Title: Pathogenesis-related protein 10 (LOC103634525) in Zea mays

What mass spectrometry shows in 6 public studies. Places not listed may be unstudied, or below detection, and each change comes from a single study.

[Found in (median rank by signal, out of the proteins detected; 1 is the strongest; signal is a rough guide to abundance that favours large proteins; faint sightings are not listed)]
* root | #170 of 1700 (4 studies, 25 to 240)
* callus | #540 of 1400 (1 study)
* root (Zea mays with Herbaspirillum seropedicae) | #550 of 1000 (1 study)

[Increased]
* callus induced from immature embryo (one month) vs immature embryo — callus induced in culture from immature zygotic embryos of maize Tuxpeño VS-535 vs immature zygotic embryos of maize Tuxpeño VS-535 — quantified only in Callus from immature (n=3)

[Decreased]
* PEG osmotic stress vs control in sensitive line — roots of popcorn maize seedlings of the osmotic-sensitive inbred line 1877-3 — 2.5-fold (n=3)